# Drosophila melanogaster Cka, Connector of kinase to AP-1, isoform E

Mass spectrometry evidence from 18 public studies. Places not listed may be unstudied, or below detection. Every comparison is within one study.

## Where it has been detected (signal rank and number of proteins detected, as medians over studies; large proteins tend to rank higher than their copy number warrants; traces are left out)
testis	#540 of 5700 (1 study)
S2R+ cells	#670 of 4200 (1 study)
head	#1400 of 5300 (3 studies, 760 to 1600)
prepupa	#1700 of 6900 (1 study)
flight muscle	#1100 of 2200 (1 study)
S2 cells (Drosophila melanogaster with Cricket paralysis virus)	#940 of 1400 (1 study)
whole body	#2100 of 4900 (2 studies, 1500 to 2600)
larva	#2100 of 5100 (2 studies, 1900 to 2300)
midgut	#1600 of 2400 (1 study)

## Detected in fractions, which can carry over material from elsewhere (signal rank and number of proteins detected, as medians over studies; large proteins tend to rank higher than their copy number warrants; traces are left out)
brain, mitochondria	#610 of 2000 (1 study)
L2-4 cells, cytoplasm	#840 of 3300 (1 study)
L2-4 cells, membranes	#990 of 3900 (1 study)

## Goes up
P. entomophila infection (6 h) vs uninfected, in dissected guts of adult male Drosophila melanogaster: 1.8× (n=5)
P. entomophila infection (16 h) vs uninfected, in dissected guts of adult male Drosophila melanogaster: 2× (n=5)
P. entomophila infection (16 h) vs uninfected, in dissected guts of adult female Drosophila melanogaster: 2.2× (n=5)
salm knockdown vs wild type, in indirect flight muscles of adult Drosophila melanogaster: 1.4× (n=2)

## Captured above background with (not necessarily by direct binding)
anti-BRP immunoprecipitation vs IgG control, in immunoprecipitates from synaptosome preparations of adult Drosophila melanogaster heads: 6.9× (n=4)
dSTING-MiniTurbo pull-down vs EGFP control, in streptavidin pull-downs of biotinylated proteins from Drosophila S2 cells: 13× (n=6)
MIM-Emerald pull-down vs yw control pull-down, in anti-GFP pull-downs from salivary glands of third instar Drosophila melanogaster larvae: 4.7× (n=4)